Title: A0A0D9REC3, Ig-like domain-containing protein, Chlorocebus sabaeus

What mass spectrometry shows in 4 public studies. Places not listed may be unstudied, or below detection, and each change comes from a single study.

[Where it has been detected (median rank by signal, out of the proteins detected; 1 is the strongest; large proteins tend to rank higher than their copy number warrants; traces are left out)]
Vero E6 cells; rank 480 of 5100 (2 studies, 250 to 710)
Vero E6 cells (Chlorocebus sabaeus with Severe acute respiratory syndrome coronavirus 2); rank 1600 of 4400 (3 studies, 800 to 2400)
COS-7 cells; rank 5400 of 7900 (1 study)

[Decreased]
Vero E6 African green monkey kidney cells | SARS-CoV-2 infection (24 h) vs mock | 1.6× (n=3)